== Cavia porcellus TBL2 – WD_REPEATS_REGION domain-containing protein ==

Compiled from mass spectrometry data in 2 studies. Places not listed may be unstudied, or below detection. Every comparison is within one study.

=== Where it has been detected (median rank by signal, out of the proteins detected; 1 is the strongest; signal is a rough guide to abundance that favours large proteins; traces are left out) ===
• sclera — rank 980 of 6100 (1 study)
• choroid — rank 1800 of 6700 (1 study)
• retina — rank 2200 of 6600 (1 study)

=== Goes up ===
• left ventricle free wall of guinea pig hearts; aortic constriction plus isoproterenol heart failure vs sham control: 1.4x (n=4)